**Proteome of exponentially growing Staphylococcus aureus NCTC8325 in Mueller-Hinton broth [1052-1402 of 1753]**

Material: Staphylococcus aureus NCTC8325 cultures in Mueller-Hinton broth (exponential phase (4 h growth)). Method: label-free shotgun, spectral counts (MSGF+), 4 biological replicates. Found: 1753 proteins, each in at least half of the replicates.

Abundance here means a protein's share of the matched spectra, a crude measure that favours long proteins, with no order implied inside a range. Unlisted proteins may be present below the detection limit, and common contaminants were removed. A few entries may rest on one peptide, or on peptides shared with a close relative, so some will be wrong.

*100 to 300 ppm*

| id | name |
| --- | --- |
| argG | Argininosuccinate synthase |
| atpE | ATP synthase subunit c |
| bioW | 6-carboxyhexanoate--CoA ligase |
| dnaB | Replicative helicase loading/DNA remodeling protein DnaB |
| ftsL | Cell division protein FtsL |
| fur | Ferric uptake regulation protein |
| isdI | Heme oxygenase (staphylobilin-producing) 2 |
| nanE | Putative N-acetylmannosamine-6-phosphate 2-epimerase |
| perR | Peroxide-responsive repressor PerR |
| recF | DNA replication and repair protein RecF |
| rplN | Large ribosomal subunit protein uL14 |
| rpmI | Large ribosomal subunit protein bL35 |
| SAOUHSC_00158 | PTS system MurNAc-GlcNAc-specific EIIBC component |
| SAOUHSC_00580 | UPF0741 protein SAOUHSC_00580 |
| SAOUHSC_00941 | UPF0738 protein SAOUHSC_00941 |
| SAOUHSC_00995 | Putative acetyltransferase SAOUHSC_00995 |
| SAOUHSC_01044 | UPF0223 protein SAOUHSC_01044 |
| SAOUHSC_01349 | Uncharacterized protein SAOUHSC_01349 |
| SAOUHSC_01399 | Uncharacterized hydrolase SAOUHSC_01399 |
| SAOUHSC_01720 | Putative pre-16S rRNA nuclease |
| SAOUHSC_01752 | UPF0735 ACT domain-containing protein SAOUHSC_01752 |
| SAOUHSC_01978 | UPF0754 membrane protein SAOUHSC_01978 |
| SAOUHSC_02003 | Putative multidrug export ATP-binding/permease protein SAOUHSC_02003 |
| SAOUHSC_02654 | Ferredoxin--NADP reductase |
| scdA | Iron-sulfur cluster repair protein ScdA |
| sdrC | Serine-aspartate repeat-containing protein C |
| ung | Uracil-DNA glycosylase |
| ureE | Urease accessory protein UreE |
| whiA | Probable cell division protein WhiA |
| ybeY | Endoribonuclease YbeY |
| yidC | Membrane protein insertase YidC |
| YP_498664.1 | hypothetical protein SAOUHSC_00060 |
| YP_498715.1 | capsular polysaccharide biosynthesis protein Cap5B |
| YP_498764.1 | peptide ABC transporter ATP-binding protein |
| YP_498778.1 | hypothetical protein SAOUHSC_00181 |
| YP_498789.1 | staphylocoagulase |
| YP_498891.1 | hypothetical protein SAOUHSC_00301 |
| YP_498919.1 | hypothetical protein SAOUHSC_00330 |
| YP_498922.1 | ABC transporter ATP-binding protein |
| YP_499013.1 | MutT/nudix family protein |
| YP_499020.1 | hypothetical protein SAOUHSC_00437 |
| YP_499031.1 | hypothetical protein SAOUHSC_00452 |
| YP_499033.1 | DNA polymerase III subunit delta' |
| YP_499035.2 | DNA replication intiation control protein YabA |
| YP_499038.1 | hypothetical protein SAOUHSC_00459 |
| YP_499058.1 | hypothetical protein SAOUHSC_00481 |
| YP_499127.1 | haloacid dehalogenase-like hydrolase |
| YP_499178.1 | haloacid dehalogenase-like hydrolase |
| YP_499180.1 | hypothetical protein SAOUHSC_00617 |
| YP_499181.1 | hypothetical protein SAOUHSC_00618 |
| YP_499182.1 | hypothetical protein SAOUHSC_00619 |
| YP_499210.1 | hypothetical protein SAOUHSC_00651 |
| YP_499222.1 | hypothetical protein SAOUHSC_00663 |
| YP_499244.1 | hypothetical protein SAOUHSC_00685 |
| YP_499255.1 | hypothetical protein SAOUHSC_00696 |
| YP_499264.1 | hypothetical protein SAOUHSC_00705 |
| YP_499290.1 | ATP-dependent DNA helicase RecQ |
| YP_499384.1 | hypothetical protein SAOUHSC_00830 |
| YP_499415.1 | hypothetical protein SAOUHSC_00862 |
| YP_499416.1 | hypothetical protein SAOUHSC_00863 |
| YP_499430.1 | hypothetical protein SAOUHSC_00877 |
| YP_499558.1 | phosphoribosylaminoimidazole carboxylase catalytic subunit |
| YP_499573.1 | hypothetical protein SAOUHSC_01024 |
| YP_499658.1 | fibrinogen-binding protein |
| YP_499664.1 | hypothetical protein SAOUHSC_01120 |
| YP_499667.1 | hypothetical protein SAOUHSC_01123 |
| YP_499729.1 | hypothetical protein SAOUHSC_01190 |
| YP_499778.1 | hypothetical protein SAOUHSC_01245 |
| YP_499791.1 | hypothetical protein SAOUHSC_01258 |
| YP_499803.1 | hypothetical protein SAOUHSC_01270 |
| YP_499846.1 | thermonuclease |
| YP_499862.1 | hypothetical protein SAOUHSC_01332 |
| YP_499934.1 | hypothetical protein SAOUHSC_01407 |
| YP_499968.1 | hypothetical protein SAOUHSC_01443 |
| YP_500006.1 | hypothetical protein SAOUHSC_01488 |
| YP_500168.1 | ABC transporter |
| YP_500171.1 | hypothetical protein SAOUHSC_01660 |
| YP_500181.1 | cytidine deaminase |
| YP_500189.1 | hypothetical protein SAOUHSC_01679 |
| YP_500200.1 | DNA polymerase III subunit delta |
| YP_500202.1 | hypothetical protein SAOUHSC_01692 |
| YP_500216.1 | hypothetical protein SAOUHSC_01706 |
| YP_500227.1 | hypothetical protein SAOUHSC_01718 |
| YP_500318.1 | hypothetical protein SAOUHSC_01813 |
| YP_500380.1 | hypothetical protein SAOUHSC_01877 |
| YP_500391.1 | riboflavin biosynthesis protein RibD |
| YP_500397.1 | hypothetical protein SAOUHSC_01896 |
| YP_500477.1 | DNA-binding response regulator |
| YP_500578.1 | PV83 orf 4-like protein |
| YP_500582.1 | hypothetical protein SAOUHSC_02090 |
| YP_500624.1 | nitric oxide synthase oxygenase subunit |
| YP_500639.1 | hypothetical protein SAOUHSC_02149 |
| YP_500671.1 | phi PVL orf 13-like protein |
| YP_500741.1 | hypothetical protein SAOUHSC_02259 |
| YP_500843.1 | hypothetical protein SAOUHSC_02367 |
| YP_500859.1 | hypothetical protein SAOUHSC_02382 |
| YP_500883.1 | hypothetical protein SAOUHSC_02407 |
| YP_500966.2 | 30S ribosomal protein S14 |
| YP_500988.1 | hypothetical protein SAOUHSC_02523 |
| YP_501003.1 | molybdopterin converting factor moa |
| YP_501043.1 | hypothetical protein SAOUHSC_02581 |
| YP_501047.1 | hypothetical protein SAOUHSC_02585 |
| YP_501059.1 | PTS system transporter |
| YP_501120.1 | hypothetical protein SAOUHSC_02658 |
| YP_501130.1 | hypothetical protein SAOUHSC_02668 |
| YP_501193.1 | hypothetical protein SAOUHSC_02731 |
| YP_501198.1 | epimerase/dehydratase |
| YP_501216.1 | hypothetical protein SAOUHSC_02757 |
| YP_501267.1 | gluconate operon transcriptional repressor |
| YP_501285.1 | hypothetical protein SAOUHSC_02826 |
| YP_501290.1 | hypothetical protein SAOUHSC_02831 |
| YP_501349.1 | hypothetical protein SAOUHSC_02896 |
| YP_501364.1 | hypothetical protein SAOUHSC_02911 |

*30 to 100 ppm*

| gene or accession | name |
| --- | --- |
| arcC1 | Carbamate kinase 1 |
| arlR | Response regulator ArlR |
| arlS | Signal transduction histidine-protein kinase ArlS |
| aroK | Shikimate kinase |
| asp2 | Accessory Sec system protein Asp2 |
| coaD | Phosphopantetheine adenylyltransferase |
| cobB | NAD-dependent protein deacetylase |
| copZ | Copper chaperone CopZ |
| dnaE | DNA polymerase III subunit alpha |
| drp35 | Lactonase drp35 |
| ebh | Extracellular matrix-binding protein ebh |
| essC | Type VII secretion system protein EssC |
| essD | Type VII secretion system protein EssD |
| fabZ | 3-hydroxyacyl-[acyl-carrier-protein] dehydratase FabZ |
| flp | Protein flp |
| glcT | Protein GlcT |
| graR | Response regulator protein GraR |
| graS | Sensor histidine kinase GraS |
| hemA | Glutamyl-tRNA reductase |
| hrcA | Heat-inducible transcription repressor HrcA |
| hssR | Heme response regulator HssR |
| lytR | Transcriptional regulatory protein LytR |
| menE | 2-succinylbenzoate--CoA ligase |
| miaA | tRNA dimethylallyltransferase |
| moaA | GTP 3',8-cyclase |
| mprF | Phosphatidylglycerol lysyltransferase |
| mraZ | Transcriptional regulator MraZ |
| mrnC | Mini-ribonuclease 3 |
| nanA | N-acetylneuraminate lyase |
| nrdI | Protein NrdI |
| nreC | Oxygen regulatory protein NreC |
| pcp | Pyrrolidone-carboxylate peptidase |
| prmC | Release factor glutamine methyltransferase |
| ptpB | Low molecular weight protein-tyrosine-phosphatase PtpB |
| pxpA | 5-oxoprolinase subunit A |
| queC | 7-cyano-7-deazaguanine synthase |
| rnhB | Ribonuclease HII |
| rnhC | Ribonuclease HIII |
| rpmB | Large ribosomal subunit protein bL28 |
| rpsN | Small ribosomal subunit protein uS14A |
| SAOUHSC_00760 | Uncharacterized membrane protein SAOUHSC_00760 |
| SAOUHSC_00831 | Organic hydroperoxide resistance protein-like |
| SAOUHSC_00855 | Probable nitronate monooxygenase |
| SAOUHSC_00996 | Uncharacterized protein SAOUHSC_00996 |
| SAOUHSC_01429 | UPF0346 protein SAOUHSC_01429 |
| SAOUHSC_02908 | Probable ketoamine kinase SAOUHSC_02908 |
| sceD | Probable transglycosylase SceD |
| secY | Protein translocase subunit SecY |
| sfnaB | Staphyloferrin A synthase |
| tagX | Putative glycosyltransferase TagX |
| tarA | N-acetylglucosaminyldiphosphoundecaprenol N-acetyl-beta-D-mannosaminyltransferase |
| tarB | Teichoic acid glycerol-phosphate primase |
| tarJ' | Ribulose-5-phosphate reductase 2 |
| thrB | Homoserine kinase |
| trmB | tRNA (guanine-N(7)-)-methyltransferase |
| truA | tRNA pseudouridine synthase A |
| uvrC | UvrABC system protein C |
| YP_498629.1 | hypothetical protein SAOUHSC_00023 |
| YP_498640.1 | hypothetical protein SAOUHSC_00034 |
| YP_498641.1 | hypothetical protein SAOUHSC_00035 |
| YP_498654.1 | hypothetical protein SAOUHSC_00049 |
| YP_498669.1 | L-lactate permease |
| YP_498686.1 | hypothetical protein SAOUHSC_00085 |
| YP_498707.1 | hypothetical protein SAOUHSC_00107 |
| YP_498722.1 | capsular polysaccharide biosynthesis protein Cap5I |
| YP_498726.1 | capsular polysaccharide biosynthesis protein Cap8M |
| YP_498734.1 | hypothetical protein SAOUHSC_00134 |
| YP_498739.1 | hypothetical protein SAOUHSC_00139 |
| YP_498741.1 | formate dehydrogenase |
| YP_498767.1 | RGD-containing lipoprotein |
| YP_498777.1 | hypothetical protein SAOUHSC_00180 |
| YP_498787.1 | hypothetical protein SAOUHSC_00190 |
| YP_498831.1 | 6-phospho-beta-glucosidase |
| YP_498834.1 | ribokinase |
| YP_498839.1 | hypothetical protein SAOUHSC_00244 |
| YP_498866.1 | hypothetical protein SAOUHSC_00274 |
| YP_498867.2 | hypothetical protein SAOUHSC_00275 |
| YP_498870.1 | hypothetical protein SAOUHSC_00278 |
| YP_498886.1 | ROK family protein |
| YP_498887.1 | hypothetical protein SAOUHSC_00297 |
| YP_498896.1 | hypothetical protein SAOUHSC_00306 |
| YP_498897.1 | hypothetical protein SAOUHSC_00307 |
| YP_498901.1 | hypothetical protein SAOUHSC_00311 |
| YP_498904.1 | hypothetical protein SAOUHSC_00314 |
| YP_498913.1 | ribosomal-protein-serine acetyltransferase |
| YP_498932.1 | ParB family chromosome partioning protein |
| YP_498956.1 | hypothetical protein SAOUHSC_00367 |
| YP_498970.1 | hypothetical protein SAOUHSC_00382 |
| YP_498984.1 | type I restriction-modification system subunit M |
| YP_498993.1 | hypothetical protein SAOUHSC_00407 |
| YP_498996.1 | hypothetical protein SAOUHSC_00410 |
| YP_499000.1 | hypothetical protein SAOUHSC_00414 |
| YP_499024.1 | hypothetical protein SAOUHSC_00441 |
| YP_499034.1 | hypothetical protein SAOUHSC_00455 |
| YP_499044.1 | hypothetical protein SAOUHSC_00465 |
| YP_499045.1 | 4-diphosphocytidyl-2-C-methyl-D-erythritol kinase |
| YP_499067.1 | dihydroneopterin aldolase |
| YP_499071.1 | hypothetical protein SAOUHSC_00497 |
| YP_499112.1 | hypothetical protein SAOUHSC_00540 |
| YP_499113.1 | hypothetical protein SAOUHSC_00541 |
| YP_499136.1 | hypothetical protein SAOUHSC_00565 |
| YP_499138.1 | hypothetical protein SAOUHSC_00569 |
| YP_499167.1 | hypothetical protein SAOUHSC_00604 |
| YP_499216.1 | PTS system mannnose-specific family transporter subunit IIA |
| YP_499217.1 | hypothetical protein SAOUHSC_00659 |
| YP_499226.1 | ABC transporter ATP-binding protein |
| YP_499237.1 | hypothetical protein SAOUHSC_00678 |
| YP_499246.1 | hypothetical protein SAOUHSC_00687 |
| YP_499252.1 | hypothetical protein SAOUHSC_00693 |
| YP_499258.1 | deoxyribodipyrimidine photolyase |
| YP_499261.1 | hypothetical protein SAOUHSC_00702 |
| YP_499265.1 | hypothetical protein SAOUHSC_00706 |
| YP_499278.1 | hypothetical protein SAOUHSC_00719 |
| YP_499310.1 | hypothetical protein SAOUHSC_00751 |
| YP_499314.1 | hypothetical protein SAOUHSC_00755 |
| YP_499321.1 | hypothetical protein SAOUHSC_00763 |
| YP_499349.1 | hypothetical protein SAOUHSC_00793 |
| YP_499367.1 | hypothetical protein SAOUHSC_00811 |
| YP_499376.1 | hypothetical protein SAOUHSC_00821 |
| YP_499395.1 | hypothetical protein SAOUHSC_00841 |
| YP_499411.1 | hypothetical protein SAOUHSC_00858 |
| YP_499427.1 | hypothetical protein SAOUHSC_00874 |
| YP_499434.1 | hypothetical protein SAOUHSC_00881 |
| YP_499455.1 | signal peptidase IA |
| YP_499470.1 | hypothetical protein SAOUHSC_00917 |
| YP_499477.1 | hypothetical protein SAOUHSC_00924 |
| YP_499493.1 | hypothetical protein SAOUHSC_00940 |
| YP_499498.1 | magnesium transporter |
| YP_499499.1 | hypothetical protein SAOUHSC_00946 |
| YP_499513.1 | hypothetical protein SAOUHSC_00960 |
| YP_499542.1 | hypothetical protein SAOUHSC_00989 |
| YP_499566.1 | phosphoribosylglycinamide formyltransferase |
| YP_499569.1 | hypothetical protein SAOUHSC_01019 |
| YP_499574.1 | hypothetical protein SAOUHSC_01025 |
| YP_499594.1 | hypothetical protein SAOUHSC_01045 |
| YP_499600.1 | hypothetical protein SAOUHSC_01051 |
| YP_499623.1 | hypothetical protein SAOUHSC_01077 |
| YP_499652.1 | hypothetical protein SAOUHSC_01108 |
| YP_499671.1 | ornithine carbamoyltransferase |
| YP_499676.1 | hypothetical protein SAOUHSC_01134 |
| YP_499693.1 | hypothetical protein SAOUHSC_01152 |
| YP_499712.1 | hypothetical protein SAOUHSC_01173 |
| YP_499790.1 | hypothetical protein SAOUHSC_01257 |
| YP_499817.1 | glutamine synthetase repressor |
| YP_499823.1 | hypothetical protein SAOUHSC_01292 |
| YP_499828.1 | hypothetical protein SAOUHSC_01297 |
| YP_499832.1 | hypothetical protein SAOUHSC_01301 |
| YP_499844.1 | hypothetical protein SAOUHSC_01314 |
| YP_499876.1 | hypothetical protein SAOUHSC_01348 |
| YP_499882.1 | sodium:alanine symporter family protein |
| YP_499903.1 | hypothetical protein SAOUHSC_01376 |
| YP_499982.1 | hypothetical protein SAOUHSC_01464 |
| YP_499986.1 | hypothetical protein SAOUHSC_01468 |
| YP_499988.1 | hypothetical protein SAOUHSC_01470 |
| YP_499994.1 | hypothetical protein SAOUHSC_01476 |
| YP_500080.1 | hypothetical protein SAOUHSC_01565 |
| YP_500093.1 | hypothetical protein SAOUHSC_01577 |
| YP_500117.1 | maltose operon transcriptional repressor |
| YP_500172.1 | hypothetical protein SAOUHSC_01661 |
| YP_500187.1 | hypothetical protein SAOUHSC_01677 |
| YP_500190.1 | 16S ribosomal RNA methyltransferase RsmE |
| YP_500233.1 | hypothetical protein SAOUHSC_01724 |
| YP_500266.1 | hypothetical protein SAOUHSC_01761 |
| YP_500273.1 | hypothetical protein SAOUHSC_01768 |
| YP_500292.1 | hypothetical protein SAOUHSC_01787 |
| YP_500330.1 | hypothetical protein SAOUHSC_01825 |
| YP_500367.1 | hypothetical protein SAOUHSC_01864 |
| YP_500374.1 | polysaccharide biosynthesis protein |
| YP_500375.1 | hypothetical protein SAOUHSC_01872 |
| YP_500390.1 | riboflavin synthase subunit alpha |
| YP_500400.1 | hypothetical protein SAOUHSC_01899 |
| YP_500419.1 | hypothetical protein SAOUHSC_01918 |
| YP_500432.1 | hypothetical protein SAOUHSC_01931 |
| YP_500464.1 | hypothetical protein SAOUHSC_01966 |
| YP_500483.1 | hypothetical protein SAOUHSC_01986 |
| YP_500487.1 | amino acid ABC transporter ATP-binding protein |
| YP_500498.1 | hypothetical protein SAOUHSC_02001 |
| YP_500507.1 | hypothetical protein SAOUHSC_02010 |
| YP_500513.1 | hypothetical protein SAOUHSC_02016 |
| YP_500591.1 | hypothetical protein SAOUHSC_02100 |
| YP_500625.1 | hypothetical protein SAOUHSC_02135 |
| YP_500628.1 | hypothetical protein SAOUHSC_02138 |
| YP_500645.1 | hypothetical protein SAOUHSC_02155 |
| YP_500692.1 | phi PVL/orf 52-like protein |
| YP_500716.1 | phi PVL orf 33-like protein |
| YP_500719.1 | repressor |
| YP_500720.1 | hypothetical protein SAOUHSC_02236 |
| YP_500731.1 | hypothetical protein SAOUHSC_02248 |
| YP_500739.1 | hypothetical protein SAOUHSC_02257 |
| YP_500750.1 | sucrose operon repressor |
| YP_500761.1 | hypothetical protein SAOUHSC_02280 |
| YP_500786.1 | hypothetical protein SAOUHSC_02307 |
| YP_500801.1 | hypothetical protein SAOUHSC_02322 |
| YP_500840.1 | hypothetical protein SAOUHSC_02364 |
| YP_500865.1 | hypothetical protein SAOUHSC_02388 |
| YP_500876.1 | PTS system mannitol-specific protein |
| YP_500912.1 | BCCT family osmoprotectant transporter |
| YP_500926.1 | hypothetical protein SAOUHSC_02458 |
| YP_500929.1 | MerR family transcriptional regulator |
| YP_500942.1 | hypothetical protein SAOUHSC_02474 |
| YP_500950.1 | cobalt transporter ATP-binding subunit |
| YP_500951.1 | cobalt transporter ATP-binding subunit |
| YP_501036.1 | hypothetical protein SAOUHSC_02575 |
| YP_501037.1 | secretory antigen SsaA |
| YP_501046.1 | hypothetical protein SAOUHSC_02584 |
| YP_501073.1 | ribose-5-phosphate isomerase A |
| YP_501085.1 | hypothetical protein SAOUHSC_02624 |
| YP_501089.1 | hypothetical protein SAOUHSC_02628 |
| YP_501092.1 | hypothetical protein SAOUHSC_02631 |
| YP_501113.1 | hypothetical protein SAOUHSC_02651 |
| YP_501122.1 | hypothetical protein SAOUHSC_02660 |
| YP_501126.1 | transcriptional regulator |
| YP_501132.1 | hypothetical protein SAOUHSC_02670 |
| YP_501139.1 | hypothetical protein SAOUHSC_02677 |
| YP_501148.1 | hypothetical protein SAOUHSC_02686 |
| YP_501157.1 | hypothetical protein SAOUHSC_02695 |
| YP_501186.1 | glycerate kinase |
| YP_501210.1 | hypothetical protein SAOUHSC_02751 |
| YP_501213.1 | ABC transporter ATP-binding protein |
| YP_501265.1 | gluconate permease |
| YP_501298.1 | L-serine dehydratase iron-sulfur-dependent subunit beta |
| YP_501304.1 | hypothetical protein SAOUHSC_02846 |
| YP_501309.1 | hypothetical protein SAOUHSC_02852 |
| YP_501311.1 | LysM domain-containing protein |
| YP_501317.1 | methylated-DNA--protein-cysteine methyltransferase |
| YP_501322.1 | hypothetical protein SAOUHSC_02866 |
| YP_501326.1 | hypothetical protein SAOUHSC_02871 |
| YP_501331.1 | hypothetical protein SAOUHSC_02876 |
| YP_501347.1 | hypothetical protein SAOUHSC_02894 |
| YP_501372.1 | 2-dehydropantoate 2-reductase |
| YP_501397.1 | precorrin-2 dehydrogenase |
| YP_501408.1 | hypothetical protein SAOUHSC_02957 |
| YP_501412.1 | hypothetical protein SAOUHSC_02961 |
| YP_501440.1 | hypothetical protein SAOUHSC_02991 |
| YP_501443.1 | hypothetical protein SAOUHSC_02994 |
| YP_501476.1 | hypothetical protein SAOUHSC_03027 |
| YP_501477.1 | hypothetical protein SAOUHSC_03028 |
| yqeK | Bis(5'-nucleosyl)-tetraphosphatase, symmetrical |